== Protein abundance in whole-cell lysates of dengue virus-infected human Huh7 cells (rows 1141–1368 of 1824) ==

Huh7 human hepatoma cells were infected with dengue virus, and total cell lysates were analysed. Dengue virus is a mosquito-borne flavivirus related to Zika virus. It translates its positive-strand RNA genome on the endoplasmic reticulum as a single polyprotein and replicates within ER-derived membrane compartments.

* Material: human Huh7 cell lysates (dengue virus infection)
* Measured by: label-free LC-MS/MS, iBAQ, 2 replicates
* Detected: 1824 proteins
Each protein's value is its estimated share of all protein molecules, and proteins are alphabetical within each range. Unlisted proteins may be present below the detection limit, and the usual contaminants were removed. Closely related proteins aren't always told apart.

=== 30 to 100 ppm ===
ATP-binding cassette sub-family B member 6 (ABCB6/BPIFA1); ATP-binding cassette sub-family E member 1 (ABCE1); Apoptotic chromatin condensation inducer in the nucleus (ACIN1); Double-stranded RNA-specific adenosine deaminase (ADAR); Mitochondrial inner membrane m-AAA protease component AFG3L2 (AFG3L2); Activator of 90 kDa heat shock protein ATPase homolog 1 (AHSA1); Aldo-keto reductase family 1 member A1 (AKR1A1); Aminopeptidase N (ANPEP).
Annexin A7 (ANXA7); AP-1 complex subunit gamma-1 (AP1G1); Actin-related protein 2/3 complex subunit 5 (ARPC5); Agouti-signaling protein (ASIP); Lipid droplet-regulating VLDL assembly factor AUP1 (AUP1); Apoptosis regulator BAX (BAX); Bcl-2-associated transcription factor 1 (BCLAF1); Ribosome biogenesis protein BRX1 homolog (BRIX1).
Cadherin-17 (CDH17); Choline/ethanolaminephosphotransferase 1 (CEPT1); Cysteine and histidine-rich domain-containing protein 1 (CHORDC1); Chloride channel CLIC-like protein 1 (CLCC1); Putative lipid scramblase CLPTM1 (CLPTM1); Clathrin light chain B (CLTB); COP9 signalosome complex subunit 2 (COPS2); Protein disulfide isomerase CRELD2 (CRELD2).
Cysteine and glycine-rich protein 1 (CSRP1); CTP synthase 1 (CTPS1); ATP-dependent RNA helicase DDX1 (DDX1); DnaJ homolog subfamily B member 1 (DNAJB1); DnaJ homolog subfamily C member 10 (DNAJC10); DnaJ homolog subfamily C member 3 (DNAJC3); Desmoglein-2 (DSG2); Cytoplasmic dynein 1 light intermediate chain 1 (DYNC1LI1).
Enhancer of mRNA-decapping protein 4 (EDC4); Endothelial differentiation-related factor 1 (EDF1); Early endosome antigen 1 (EEA1); Eukaryotic initiation factor 4A-II (EIF4A2); Zinc phosphodiesterase ELAC protein 2 (ELAC2); ELMO domain-containing protein 2 (ELMOD2); ER membrane protein complex subunit 1 (EMC1); Protein enabled homolog (ENAH).
Ectonucleotide pyrophosphatase/phosphodiesterase family member 1 (ENPP1); Ephrin type-A receptor 2 (EPHA2); Endoplasmic reticulum lectin 1 (ERLEC1); Exosome complex component RRP4 (EXOSC2); Farnesyl pyrophosphate synthase (FDPS); Fascin (FSCN1); RNA-binding protein FXR1 (FXR1); Glycine amidinotransferase, mitochondrial (GATM/HTR6).
Lysosomal acid glucosylceramidase (GBA1); Glutamate--cysteine ligase regulatory subunit (GCLM); Gamma-glutamylcyclotransferase (GGCT); GMP synthase [glutamine-hydrolyzing] (GMPS); Guanine nucleotide-binding protein G(i) subunit alpha-1 (GNAI1); Guanine nucleotide-binding protein G(i) subunit alpha-2 (GNAI2); Glypican-3 (GPC3); Glypican-4 (GPC4).
Histone deacetylase 2 (HDAC2); Heme-binding protein 1 (HEBP1); Homeobox protein Hox-A4 (HOXA4/TFAM); Protein HTATIP2 (HTATIP2); Isocitrate dehydrogenase [NAD] subunit beta, mitochondrial (IDH3B); Importin-7 (IPO7); IST1 homolog (IST1); Integral membrane protein 2B (ITM2B).
Uncharacterized protein KIAA2013 (KIAA2013); Kelch-like protein 22 (KLHL22); LINE-1 retrotransposable element ORF1 protein (L1RE1); Protein LSM12 (LSM12); Acyl-protein thioesterase 2 (LYPLA2); Core histone macro-H2A.1 (MACROH2A1); Mitogen-activated protein kinase 1 (MAPK1); Mitochondrial genome maintenance exonuclease 1 (MGME1).
Myb-binding protein 1A (MYBBP1A); Nascent polypeptide-associated complex subunit alpha, muscle-specific form (NACA); NAD kinase 2, mitochondrial (NADK2/ERFE); N-acetylneuraminate-9-phosphate synthase (NANS); NADH dehydrogenase [ubiquinone] 1 alpha subcomplex subunit 10, mitochondrial (NDUFA10/NDUFC2); 60S ribosome subunit biogenesis protein NIP7 homolog (NIP7); NIPA-like protein 2 (NIPAL2); Nucleolar and coiled-body phosphoprotein 1 (NOLC1).
Vesicle-fusing ATPase (NSF); ADP-sugar pyrophosphatase (NUDT5); Nuclear pore complex protein Nup160 (NUP160); Ubiquitin thioesterase OTUB1 (OTUB1); Polyadenylate-binding protein 4 (PABPC4); PEST proteolytic signal-containing nuclear protein (PCNP); Programmed cell death protein 5 (PDCD5); Phosphoglucomutase-1 (PGM1).
Phosphoacetylglucosamine mutase (PGM3); GPI-anchor transamidase (PIGK); GPI-anchor transamidase component PIGT (PIGT); Phosphatidylinositol transfer protein beta isoform (PITPNB); Purine nucleoside phosphorylase (PNP); Peptidyl-prolyl cis-trans isomerase-like 1 (PPIL1); Pre-mRNA-processing factor 40 homolog A (PRPF40A); 26S proteasome regulatory subunit 4 (PSMC1).
Proteasome activator complex subunit 3 (PSME3); Phosphoserine phosphatase (PSPH); Dihydropteridine reductase (QDPR); Nicotinate-nucleotide pyrophosphorylase [carboxylating] (QPRT); Ras-related protein Rab-13 (RAB13); Ras-related protein Rab-4A (RAB4A); UV excision repair protein RAD23 homolog A (RAD23A); E3 SUMO-protein ligase RanBP2 (RANBP2).
RNA-binding protein 25 (RBM25); RNA-binding motif, single-stranded-interacting protein 1 (RBMS1/LMOD1); Ribosome biogenesis regulatory protein homolog (RRS1); Ras suppressor protein 1 (RSU1); Histone deacetylase complex subunit SAP18 (SAP18); Spliceosome associated factor 3, U4/U6 recycling protein (SART3); Lysosome membrane protein 2 (SCARB2); Protein transport protein Sec31A (SEC31A).
ADP/ATP translocase 1 (SLC25A4); Sodium-coupled neutral amino acid symporter 2 (SLC38A2); Zinc transporter SLC39A7 (SLC39A7); SWI/SNF complex subunit SMARCC1 (SMARCC1); SNRPN upstream reading frame protein (SNURF); Sorting nexin-3 (SNX3); Sortilin (SORT1); Spondin-1 (SPON1/MCCC2).
Sushi repeat-containing protein SRPX (SRPX); Signal transducer and activator of transcription 1-alpha/beta (STAT1); Double-stranded RNA-binding protein Staufen homolog 1 (STAU1); Syntaxin-3 (STX3); Transcription elongation factor A protein 1 (TCEA1); THO complex subunit 3 (THOC3); Transmembrane 9 superfamily member 2 (TM9SF2); Target of Myb1 membrane trafficking protein (TOM1).
Tubulin beta-2A chain (TUBB2A); Twinfilin-1 (TWF1); SUMO-activating enzyme subunit 2 (UBA2); Ubiquitin-associated protein 2-like (UBAP2L); Ubiquitin-conjugating enzyme E2 K (UBE2K); NEDD8-conjugating enzyme Ubc12 (UBE2M); Ubiquilin-4 (UBQLN4); UBX domain-containing protein 4 (UBXN4).
Ubiquitin carboxyl-terminal hydrolase isozyme L3 (UCHL3); Vasodilator-stimulated phosphoprotein (VASP); Prefoldin subunit 3 (VBP1); Methylosome protein WDR77 (WDR77); Zinc finger CCCH-type antiviral protein 1 (ZC3HAV1).

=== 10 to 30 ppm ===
Cytosolic acyl coenzyme A thioester hydrolase (ACOT7); Disintegrin and metalloproteinase domain-containing protein 9 (ADAM9); Gamma-adducin (ADD3); Rho GTPase-activating protein 5 (ARHGAP5); Arylsulfatase L (ARSL); Ataxin-10 (ATXN10); Myc box-dependent-interacting protein 1 (BIN1); eIF5-mimic protein 2 (BZW1); Macrophage-capping protein (CAPG); Chromodomain-helicase-DNA-binding protein 4 (CHD4); Catechol O-methyltransferase (COMT); COP9 signalosome complex subunit 4 (COPS4); Carboxypeptidase M (CPM); Beta-catenin-like protein 1 (CTNNBL1); ATP-dependent DNA/RNA helicase DHX36 (DHX36/PPA2); Disks large homolog 1 (DLG1); DnaJ homolog subfamily C member 11 (DNAJC11); Probable rRNA-processing protein EBP2 (EBNA1BP2); Eukaryotic translation initiation factor 2A (EIF2A); Eukaryotic translation initiation factor 5 (EIF5); Eukaryotic translation initiation factor 5B (EIF5B); Fumarylacetoacetase (FAH); Oxaloacetate tautomerase FAHD1, mitochondrial (FAHD1/MZT2A).
Phenylalanine--tRNA ligase alpha subunit (FARSA); Zinc finger protein GLIS2 (GLIS2); Gelsolin (GSN); Transcription factor IIIA (GTF3A); Host cell factor 1 (HCFC1); HLA class I histocompatibility antigen, C alpha chain (HLA-C/IGHD); Inositol monophosphatase 1 (IMPA1); Lysine-specific histone demethylase 1A (KDM1A); Importin subunit alpha-4 (KPNA3); KRR1 small subunit processome component homolog (KRR1); Legumain (LGMN); LIM domain only protein 7 (LMO7); Luc7-like protein 3 (LUC7L3); Cell growth-regulating nucleolar protein (LYAR); Dual specificity mitogen-activated protein kinase kinase 1 (MAP2K1/MAP2K2); Mitogen-activated protein kinase 14 (MAPK14); Mitochondrial inner membrane protein Mpv17 (MPV17); Small ribosomal subunit protein mS27 (MRPS27/IP6K1); Exosome RNA helicase MTR4 (MTREX); Alpha-soluble NSF attachment protein (NAPA); Nectin-2 (NECTIN2); Neuroguidin (NGDN); Notchless protein homolog 1 (NLE1).
Glycylpeptide N-tetradecanoyltransferase 1 (NMT1); Neuronal pentraxin-2 (NPTX2); Nuclear pore complex protein Nup133 (NUP133); Nuclear pore complex protein Nup205 (NUP205); Nuclear pore complex protein Nup50 (NUP50); Oxysterol-binding protein 1 (OSBP); Pyridoxal-dependent decarboxylase domain-containing protein 1 (PDXDC1); Phospholipase D1 (PLD1); Pleiotropic regulator 1 (PLRG1); Calcium-independent phospholipase A2-gamma (PNPLA8/SARS2); Serine/threonine-protein phosphatase PP1-beta catalytic subunit (PPP1CB); Serine/threonine-protein phosphatase PP1-gamma catalytic subunit (PPP1CC); Serine/threonine-protein phosphatase 2A 55 kDa regulatory subunit B alpha isoform (PPP2R2A); Lysosomal Pro-X carboxypeptidase (PRCP); Vitamin K-dependent protein S (PROS1); 26S proteasome non-ATPase regulatory subunit 12 (PSMD12); Proteasome activator complex subunit 1 (PSME1); Tyrosine-protein phosphatase non-receptor type 1 (PTPN1); Double-strand-break repair protein rad21 homolog (RAD21); Ran-binding protein 3 (RANBP3); Splicing factor 45 (RBM17); Protein RCC2 (RCC2); Receptor expression-enhancing protein 6 (REEP6/PGAM5).
Replication factor C subunit 4 (RFC4); Remodeling and spacing factor 1 (RSF1); Sorting and assembly machinery component 50 homolog (SAMM50); Protein transport protein Sec24C (SEC24C); Selenoprotein F (SELENOF); Leukocyte elastase inhibitor (SERPINB1); Survival motor neuron protein (SMN1); WD40 repeat-containing protein SMU1 (SMU1); Sorbitol dehydrogenase (SORD); Sterol regulatory element-binding protein 1 (SREBF1/DLST); Striatin-3 (STRN3); Tubulin epsilon and delta complex protein 1 (TEDC1); Rho guanine nucleotide exchange factor TIAM1 (TIAM1); Transmembrane protein 214 (TMEM214); Triple functional domain protein (TRIO); Multifunctional methyltransferase subunit TRM112-like protein (TRMT112); Vacuolar protein sorting-associated protein 35 (VPS35); Zinc finger Ran-binding domain-containing protein 2 (ZRANB2).